**At1g44920, T12C22.21 protein, Arabidopsis thaliana**

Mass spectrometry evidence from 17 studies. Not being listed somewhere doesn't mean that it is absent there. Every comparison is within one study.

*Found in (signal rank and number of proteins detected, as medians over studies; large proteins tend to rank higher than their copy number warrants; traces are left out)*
rosette | no. 1300 of 4600 (2 studies, 1000 to 1500)
shoot | no. 2500 of 6100 (2 studies, 1900 to 3100)
seedling | no. 2200 of 4300 (5 studies, 1200 to 3700)
whole plant | no. 2800 of 5600 (4 studies, 2400 to 4500)

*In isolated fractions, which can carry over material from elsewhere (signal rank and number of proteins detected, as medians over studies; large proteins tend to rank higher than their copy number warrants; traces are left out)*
shoot, thylakoids | no. 280 of 2600 (1 study)
leaf, thylakoid BN-PAGE band 3 | no. 120 of 380 (1 study)

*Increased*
leaves of 28-day-old Arabidopsis thaliana plants; pNHP1 line vs wild type: 1.6× (n=3)
leaves of 28-day-old Arabidopsis thaliana plants; pNHP2 line vs wild type: 1.9× (n=3)

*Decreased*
seeds of Arabidopsis thaliana accession Cvi-0 vs seeds of Arabidopsis thaliana accession Col-0; Cvi-0 vs Col-0, imbibed seeds, polysomal fraction: 4.4× (n=3)
seedlings of Arabidopsis thaliana Col-0; gun1-101 clpc1 double mutant (20 days) vs wild type (11 days): 1.7× (n=3)
Arabidopsis thaliana Col-0 plants; nitrogen starvation vs control with nitrogen: 4.3× (n=4)
Arabidopsis thaliana plants; nitrogen starvation vs control with nitrogen, in atg5 knockout: 4.8× (n=4)
Arabidopsis thaliana plants; nitrogen starvation vs control with nitrogen, in atg7 knockout: 10× (n=4)
Arabidopsis thaliana plants; nitrogen starvation vs control with nitrogen, in atg8 nine-gene mutant: 4.8× (n=4)